## Retinoic acid receptor RXR-beta (Rxrb), Rattus norvegicus

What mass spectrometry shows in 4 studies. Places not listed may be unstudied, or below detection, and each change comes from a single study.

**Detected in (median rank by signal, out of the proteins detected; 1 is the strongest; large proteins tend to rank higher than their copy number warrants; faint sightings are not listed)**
* INS-1E cells: no. 4200 of 10000 (1 study)
* heart primordium: no. 4000 of 7200 (1 study)
* hippocampus: no. 5000 of 8900 (2 studies, 3300 to 6700)
* primitive heart tube: no. 4900 of 7100 (1 study)